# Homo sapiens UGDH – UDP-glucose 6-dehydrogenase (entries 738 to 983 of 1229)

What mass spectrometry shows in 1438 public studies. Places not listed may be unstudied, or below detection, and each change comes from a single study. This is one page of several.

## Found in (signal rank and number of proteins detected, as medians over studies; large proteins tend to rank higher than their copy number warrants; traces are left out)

- skin-derived mast cells — rank 2000 of 4100 (1 study)
- heart left ventricle — rank 2600 of 6800 (2 studies, 2500 to 2700)
- MDA-MB-435 cells — rank 1400 of 2000 (1 study)
- CD8+ T cell clones — rank 1700 of 2800 (1 study)
- RPMI-8226 cells — rank 2500 of 6200 (2 studies, 2400 to 2500)
- T cells — rank 2200 of 4800 (4 studies, 1700 to 2400)
- mature monocyte-derived dendritic cells (Homo sapiens with human herpesvirus 2) — rank 2000 of 3800 (1 study)
- KBM-7 cells — rank 2800 of 7500 (1 study)
- PLB-985 cells — rank 2500 of 5900 (1 study)
- Jurkat cells — rank 2600 of 6500 (13 studies, middle half 2400 to 2900)
- Kasumi-1 cells — rank 2300 of 5000 (2 studies, 2300 to 2400)
- naive B cells — rank 1900 of 3300 (2 studies, 1100 to 2700)
- monocytes — rank 1600 of 2300 (1 study)
- NCI-H23 cells — rank 2600 of 6100 (2 studies, 1800 to 3400)
- VM-Cub-1 cells — rank 1600 of 2400 (1 study)
- occipital artery — rank 2200 of 4200 (1 study)
- skull bone marrow — rank 2300 of 4300 (1 study)
- EOL-1 cells — rank 2600 of 5900 (1 study)
- AML cells — rank 2700 of 6200 (2 studies, 1400 to 4000)
- paraganglioma — rank 2000 of 3500 (1 study)
- ML-2 cells — rank 2700 of 5800 (1 study)
- MM6 cells — rank 2700 of 5900 (1 study)
- skin mast cells — rank 1900 of 2900 (1 study)
- ALL-SIL cells — rank 2000 of 3300 (1 study)
- KMS-34 cells — rank 2400 of 4700 (1 study)
- HCT-15 cells — rank 2700 of 5900 (2 studies, 1100 to 4300)
- TEX cells — rank 2900 of 6800 (1 study)
- CD4+CCR6+ T cells — rank 2600 of 5000 (1 study)
- SEM cells — rank 3300 of 8100 (1 study)
- OMM2.5 cells — rank 2100 of 3400 (1 study)
- HPB-ALL cells — rank 2100 of 3200 (1 study)
- blood platelets — rank 2400 of 4100 (1 study)
- Mono-Mac-6 cells — rank 2900 of 6000 (1 study)
- vertebra — rank 2800 of 5700 (1 study)
- craniopharyngioma — rank 2300 of 3600 (1 study)
- MV4-11 cells — rank 3200 of 7000 (4 studies, 1300 to 3600)
- acute myeloid leukemia cells — rank 2500 of 4300 (1 study)
- peripheral blood leukemia cells — rank 2800 of 5600 (2 studies, 2700 to 2900)
- KARPAS-45 cells — rank 2200 of 3400 (1 study)
- MOLT-16 cells — rank 2200 of 3400 (1 study)
- CD4+ CAR-T cells — rank 2800 of 5100 (1 study)
- brain — rank 2900 of 5700 (2 studies, 2600 to 3300)
- pelvis bone marrow — rank 2900 of 5500 (1 study)
- peripheral blood AML blasts — rank 2900 of 5500 (1 study)
- heart — rank 2400 of 3600 (2 studies, 1600 to 3100)
- HL-60 cells — rank 3000 of 5800 (2 studies, 2200 to 3800)
- Burkitt lymphoma tumor — rank 2700 of 4900 (1 study)
- macrophages — rank 2400 of 3600 (2 studies, 2100 to 2700)
- peripheral blood mononuclear cells — rank 3100 of 6100 (4 studies, 2800 to 4000)
- skull — rank 2900 of 5100 (1 study)
- WaGa cells (Homo sapiens with Merkel cell polyomavirus) — rank 2500 of 4000 (1 study)
- left ventricle — rank 3200 of 6200 (3 studies, 2400 to 3500)
- blood neutrophils — rank 2700 of 4500 (2 studies, 2200 to 3300)
- HEL92.1.7 cells — rank 3200 of 5800 (1 study)
- CD8+ CAR-T cells — rank 3300 of 6400 (1 study)
- pelvis — rank 3100 of 5400 (1 study)
- SIG-M5 cells — rank 3200 of 5800 (1 study)
- interventricular septum — rank 3100 of 5400 (1 study)
- chronic lymphocytic leukemia cells — rank 2700 of 3800 (3 studies, 2000 to 3000)
- SET-2 cells — rank 3400 of 5900 (1 study)
- intermediate monocytes — rank 2800 of 4100 (1 study)
- OCI-AML2 cells — rank 3200 of 5200 (2 studies, 2700 to 3600)
- vertebra bone marrow — rank 3200 of 5400 (1 study)
- CD34+ bone marrow cells — rank 2800 of 4100 (1 study)
- high-grade glioma — rank 3000 of 4600 (1 study)
- ME-1 cells — rank 3400 of 5800 (1 study)
- MUTZ-3 cells — rank 2900 of 4200 (1 study)
- OCI-AML3 cells — rank 3500 of 6000 (1 study)
- hippocampal graft (Homo sapiens with Mus musculus) — rank 4100 of 7600 (1 study)
- white matter — rank 3900 of 6900 (1 study)
- PEO1 cells — rank 3700 of 6300 (1 study)
- KG-1a cells — rank 3700 of 6000 (1 study)
- OV231 cells — rank 4200 of 7200 (1 study)
- UT-7 cells — rank 3900 of 5900 (1 study)
- prefrontal cortex — rank 4800 of 8500 (1 study)
- MEG-01 cells — rank 4600 of 7300 (2 studies, 4500 to 4600)

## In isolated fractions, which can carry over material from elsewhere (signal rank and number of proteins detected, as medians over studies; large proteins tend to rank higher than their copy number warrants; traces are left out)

- MHCCLM3 cells, extracellular vesicles — rank 3 of 1500 (1 study)
- MHCC97L cells, extracellular vesicles — rank 6 of 1500 (1 study)
- MIHA cells, extracellular vesicles — rank 13 of 1800 (1 study)
- fibroblasts, cytosol — rank 82 of 6100 (1 study)
- fibroblasts, cytosol (Homo sapiens with Murine respirovirus) — rank 82 of 5900 (1 study)
- A549 cells, cytosol (Homo sapiens with Influenza A virus) — rank 24 of 240 (1 study)
- engineered vascular tissue, soluble extract — rank 140 of 8100 (1 study)
- A549 cells, late endosomes (Homo sapiens with Influenza A virus) — rank 140 of 7200 (1 study)
- MCF-7 cells, extracellular vesicles — rank 82 of 2100 (3 studies, 20 to 110)
- A549 cells, cytosol — rank 26 of 210 (1 study)
- pancreatic stellate cells, cell surface — rank 77 of 1800 (1 study)
- engineered vascular tissue, ECM-enriched extract (guanidine) — rank 170 of 7800 (1 study)
- MCF7 cells, cytosol — rank 55 of 810 (1 study)
- MCF7 cells, nucleus — rank 66 of 980 (1 study)
- gastric mucus, mucus — rank 68 of 970 (1 study)
- virions (Zaire ebolavirus with Homo sapiens) — rank 130 of 3300 (1 study)
- RT4 cells, amyloid fraction — rank 81 of 1300 (1 study)
- seminal plasma, extracellular vesicles — rank 110 of 2200 (1 study)
- foreskin fibroblasts, cytoplasm — rank 190 of 5900 (1 study)
- A549 cells, early endosomes (Homo sapiens with Influenza A virus) — rank 220 of 7400 (1 study)
- IMR-90 cells, insoluble fraction — rank 260 of 7300 (1 study)
- Huh7 cells, culture medium — rank 120 of 1400 (1 study)
- Huh7 cells, cytoplasm — rank 270 of 5700 (1 study)
- vascular smooth muscle cells, extracellular vesicles — rank 220 of 3900 (1 study)
- cancer-associated myofibroblasts, culture medium — rank 120 of 1000 (1 study)
- SiHa cells, cytoplasm — rank 170 of 2200 (1 study)
- A549 cells, culture medium — rank 200 of 2900 (2 studies, 170 to 230)
- pancreatic ductal adenocarcinoma cells, secretome — rank 210 of 3100 (1 study)
- HepaRG cells, culture medium — rank 97 of 640 (1 study)
- MDA-MB-231 cells, exosomes — rank 90 of 530 (1 study)
- HepG2 cells, culture medium — rank 130 of 1100 (1 study)
- PANC-1 cells, extracellular vesicles — rank 200 of 2500 (1 study)
- OE21 cells, culture medium — rank 140 of 1200 (1 study)
- liver, S9 fraction — rank 130 of 850 (1 study)
- liver, RIPA-soluble fraction — rank 230 of 2200 (1 study)
- DiFi cells, extracellular nanoparticles — rank 180 of 1300 (1 study)
- HCT116 cells, cytoplasm — rank 270 of 3000 (2 studies, 230 to 320)
- COLO 205 cells, extracellular vesicles — rank 230 of 2100 (1 study)
- iPSC-derived astrocytes, extracellular vesicles — rank 310 of 3600 (1 study)
- lung cancer cell lines, culture medium — rank 350 of 4100 (1 study)
- HT-29 cells, extracellular vesicles — rank 260 of 2300 (1 study)
- pancreatic cancer cell lines, cell surface — rank 330 of 3600 (1 study)
- JEG-3 cells, extracellular vesicles — rank 220 of 1600 (1 study)
- liver, microsomes — rank 350 of 3800 (1 study)
- HUVEC, culture medium — rank 340 of 3100 (1 study)
- kidney organoids, cellular fraction — rank 390 of 4100 (1 study)
- trophectoderm stem cells, extracellular vesicles — rank 290 of 2300 (1 study)
- cerebral organoids, extracellular vesicles — rank 220 of 1300 (1 study)
- endothelial cell-pericyte junctions, cell-cell junctions — rank 160 of 630 (1 study)
- H2228 cells, culture medium — rank 230 of 1300 (1 study)
- Man-13 embryonic stem cells, culture medium — rank 310 of 2300 (1 study)
- breast adipose tissue, extracellular vesicles — rank 300 of 2300 (1 study)
- DOK cells, migrasomes — rank 300 of 2300 (1 study)
- pancreatic cancer stem cells, culture medium — rank 240 of 1400 (1 study)
- LNCaP cells, extracellular vesicles — rank 410 of 3800 (1 study)
- IMR-90 cells, soluble fraction — rank 560 of 7100 (1 study)
- pancreatic cancer cells, culture medium — rank 250 of 1300 (1 study)
- NCI-H358 cells in decellularized lung scaffold, extracellular matrix extract (Homo sapiens with Rattus norvegicus) — rank 370 of 3000 (1 study)
- LN-308 cells, culture medium — rank 230 of 1100 (1 study)
- lung fibroblasts, extracellular matrix — rank 210 of 850 (1 study)
- virions (Human betaherpesvirus 5 with Homo sapiens) — rank 340 of 2300 (2 studies, 240 to 440)
- pancreatic stellate cells, culture medium — rank 330 of 2100 (1 study)
- kidney organoids, extracellular matrix — rank 430 of 3500 (1 study)
- retinal pigment epithelium, mitochondria-enriched fraction — rank 480 of 4100 (1 study)
- Caco-2 cells, extracellular vesicles — rank 310 of 1700 (1 study)
- LoVo cells, extracellular vesicles — rank 340 of 2000 (1 study)
- iPSC-derived astrocytes, extracellular vesicles (Homo sapiens with JC polyomavirus) — rank 460 of 3600 (1 study)
- SW480 cells, extracellular vesicles — rank 350 of 2000 (1 study)
- brain microvascular endothelial cells, extracellular vesicles — rank 380 of 2200 (2 studies, 320 to 440)
- primary hepatocytes, culture medium — rank 240 of 870 (1 study)
- Caco-2 cells, culture medium — rank 370 of 2100 (2 studies, 250 to 490)
- liver, low-speed pellet — rank 490 of 3600 (1 study)
- SHEP21N cells, membranes — rank 460 of 3200 (1 study)
- KM12L4a cells, culture medium — rank 460 of 2700 (1 study)
- AC16 cells, extracellular vesicles — rank 400 of 2000 (1 study)
- HUVEC, extracellular matrix deposit — rank 380 of 1700 (1 study)
- fibroblasts, nucleus — rank 740 of 6600 (1 study)
- 3D bone model, culture medium — rank 440 of 2300 (1 study)
- pancreatic cancer cell lines, culture medium — rank 590 of 4100 (1 study)
- cancer-associated fibroblasts, culture medium — rank 600 of 4100 (1 study)
- HIPEC cells, extracellular vesicles (Homo sapiens with Human betaherpesvirus 5) — rank 450 of 2300 (1 study)
- HIPEC cells, extracellular vesicles — rank 450 of 2200 (1 study)
- fibroblasts, mitochondria — rank 470 of 2300 (1 study)
- HCT116 cells, culture medium — rank 480 of 2500 (1 study)
- NCI-H358 tumoroids, extracellular matrix extract — rank 490 of 2500 (1 study)
- AGS cells, extracellular vesicles (Homo sapiens with Helicobacter pylori) — rank 390 of 1600 (1 study)
- liver, RIPA-insoluble fraction — rank 390 of 1600 (1 study)
- PC-3 cells, extracellular vesicles — rank 600 of 3600 (1 study)
- metastatic melanoma tissue, extracellular vesicles — rank 790 of 6000 (1 study)
- urine, extracellular vesicles — rank 420 of 1700 (1 study)
- COLO 205 cells, culture medium — rank 490 of 2200 (1 study)
- HT-29 cells, culture medium — rank 480 of 2200 (1 study)
- iPSC-derived cortical neurons, insoluble fraction — rank 600 of 3200 (1 study)
- U2OS cells, nucleus — rank 590 of 3100 (1 study)
- fibroblasts, nucleus (Homo sapiens with Murine respirovirus) — rank 880 of 6600 (1 study)
- PANC-1 cells, cell surface — rank 410 of 1400 (1 study)
- colorectal cancer cell lines, culture medium — rank 710 of 4100 (1 study)
- ASC52telo cells, extracellular vesicles — rank 690 of 3700 (1 study)
- RPE1 cells, DNA-protein cross-links — rank 530 of 2200 (1 study)
- SUIT-2 cells, culture medium — rank 490 of 1900 (1 study)
- MCF7 cells, membrane and organelle fraction — rank 490 of 1800 (1 study)
- HCT116 cells, extracellular vesicles — rank 490 of 1800 (1 study)
- MDA-MB-231 cells, cytosol — rank 770 of 4200 (1 study)
- iPSC-derived cardiac fibroblast matrix, decellularized extracellular matrix — rank 910 of 5700 (1 study)
- MDA-MB-231 cells, culture medium — rank 640 of 2800 (2 studies, 570 to 720)
- breast fibroblasts, extracellular vesicles — rank 540 of 1900 (1 study)
- amniotic fluid, extracellular vesicles — rank 800 of 4100 (2 studies, 710 to 890)
- HCT116 cells, nucleus — rank 760 of 3500 (1 study)
- fibroblasts, mitochondria-enriched membranes — rank 770 of 3100 (1 study)
- SW480 cells, culture medium — rank 660 of 2200 (1 study)
- HEK293F cells, cytosol — rank 760 of 2900 (1 study)
- HBEC34-KT cells, culture medium — rank 1000 of 5000 (1 study)
- ascites, extracellular vesicles — rank 800 of 2900 (1 study)
- naive pluripotent stem cells, chromatin — rank 1100 of 5600 (1 study)
- nasal epithelial cells, mucus — rank 970 of 4000 (1 study)
- BEAS-2B cells, cytoplasm — rank 980 of 3800 (1 study)
- bronchial epithelial cells, mucus — rank 1000 of 4000 (1 study)
- HEK293 cells, cytosol — rank 950 of 3500 (1 study)
- LS1034 cells, culture medium — rank 1300 of 5700 (1 study)
- HEK293T cells, REEP5-positive ER membrane vesicles — rank 1100 of 3700 (1 study)
- Jurkat cells, extracellular vesicles — rank 1200 of 4600 (1 study)
- LAPC-4 cells, extracellular vesicles — rank 1400 of 5600 (1 study)
- HEK293 cells, soluble fraction — rank 1200 of 4300 (1 study)
- neuroblastoma xenograft, plasma membrane — rank 1300 of 4400 (1 study)
- K562 cells, NP-40-soluble fraction — rank 1500 of 5400 (1 study)
- HEK293F cells, cytoplasm — rank 1500 of 5700 (1 study)

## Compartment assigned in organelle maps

- cytosol — U2OS cells, NCI-H1975 cells, NCI-H2009 cells, HFFF2 cells, HEK293 cells, SGBS adipocytes, THP-1 cells, iNeurons, iPSC-CMs, CFBE41o- cells, A549 cells
- cytoplasm — MRC-5 cells, fibroblasts

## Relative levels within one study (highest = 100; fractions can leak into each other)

- kidney cancer cell lines 100, prostate cancer cell lines 95, liver cancer cell lines 54, biliary tract cancer cell lines 42, down to upper aerodigestive tract cancer cell lines 14
- MCF7 cells 100, HCC70 cells 18, HCC1569 cells 14, BT-549 cells 14, down to HCC1187 cells 10
- MCF7 cells 100, HCC1419 cells 92, CAL-51 cells 26, HCC38 cells 24, down to T47D cells 14
- SUM185PE cells 100, BT-549 cells 35, MDA-MB-453 cells 31, MDA-MB-231 cells 25, down to MDA-MB-468 cells 16
- hepatocytes 100, liver sinusoidal endothelial cells 30, hepatic stellate cells 29, Kupffer cells 3
- foreskin fibroblasts 100, embryoid bodies 58, induced pluripotent stem cells 34
- HT-29 cells 100, induced pluripotent stem cells 34, RKO cells 30
- foreskin fibroblasts 100, embryoid bodies 59, embryonic stem cells 54
- Caki-2 cells 100, A-498 cells 93, ECRF24 cells 7, Caki-1 cells 6, down to ACHN cells 6
- EBV B lymphoblastoid cells cell surface 100, RS4;11 cells cell surface 44, BEL-1 cells cell surface 32, KOPN-8 cells cell surface 29, down to SEM cells cell surface 11
- SD-1 cells 100, PL-21 cells 46, NB4 cells 45, SKM-1 cells 40, down to KG-1 cells 2
- G-361 cells 100, RPMI-7951 cells 85, SK-MEL-1 cells 80, A375 cells 45, down to SK-MEL-3 cells 23
- 697 cells 100, P30-OHKUBO cells 92, HAL-01 cells 88, CCRF-SB cells 87, down to RPMI-8402 cells 22
- SU.86.86 cells 100, TT cells 27, KYSE-270 cells 21, COR-L24 cells 7
- AsPC-1 cells 100, Hs 766T cells 26, PL45 cells 15, MIA PaCa-2 cells 9
- foreskin fibroblasts 100, embryonic stem cells 25, 2102Ep cells 18
- fibroblastic foci 100, mature scar 51, lung alveoli 32
- NUGC cells 100, MKN cells 45, HFE cells 15
- fractions of trophectoderm stem cells: whole 100, extracellular vesicles 82, nanovesicles 21
- CAL-33 cells 100, SK-N-AS cells 85, HEK293T cells 22, Jurkat cells 13
- stromal vascular fraction 100, white adipose tissue 58, adipocytes 39
- RPE1 cells 100, U2OS cells 21, HCT116 cells 19, HEK293T cells 7
- HuH-1 cells 100, HepG2 cells 56, PLC/PRF/5 cells 20, Hep3B cells 19, down to HLE cells 3
- MCF7 cells 100, NCI-H2030 cells 15, NCI-H1975 cells 14, SK-MEL-2 cells 11, down to Jurkat cells 1
- PANC-1 cells 100, HPAC cells 56, AsPC-1 cells 51, SW1990 cells 35, down to MIA PaCa-2 cells 17
- HepG2 cells 100, A549 cells 67, MCF7 cells 19, RKO cells 13, down to Jurkat cells 2
- HuH-1 cells 100, HepG2 cells 55, PLC/PRF/5 cells 20, Hep3B cells 18, down to HLE cells 3
- NCI-H1437 cells culture medium 100, NCI-H1975 cells culture medium 14, NCI-H23 cells culture medium 4
- GIN28 cells membranes 100, astrocytes membranes 70, GIN8 cells membranes 40, GIN31 cells membranes 36
- PANC-1 cells 100, PANC-1 and stellate cell co-culture 97, pancreatic stellate cells 32
- SK-OV-3 cells 100, ES-2 cells 55, NIH:OVCAR-3 cells 50, IGROV1 cells 41, down to OVSAHO cells 18
- gastric tumor tissue 100, gastric tumor stroma 60, gastric tumor tissue immune cells 27
- fractions of neural stem cells: cytosol 100, whole 86, nucleus 17
- NOMO-1 cells 100, K562 cells 38, MOLM-16 cells 37
- BT-549 cells 100, MDA-MB-231 cells 13, MCF10A cells 9
- proximal colon 100, distal colon 58, terminal ileum 49
- fractions of HEK293T cells: REEP5-positive ER membrane vesicles 100, whole 78, microsomes 55
- fractions of HEK293T cells: whole 100, microsomes 64, SEC61b-positive ER membrane vesicles 47
- fractions of MDA-MB-231 cells: small extracellular vesicles 100, blebbisomes 50, motile vesicles 47, large extracellular vesicles 34

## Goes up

- PeS-9 (4 µM, 48 h) vs DMSO vehicle — human 22Rv1 prostate cancer cells — 2.7× (n=3)
- 22Rv1 prostate cancer cells vs benign RWPE-1 cells, both in MEM — human 22Rv1 prostate cancer cells vs human RWPE-1 benign prostate epithelial cells — 5.7× (n=3)
- auranofin vs untreated control — human A375 melanoma cells — 1.5× (n=3)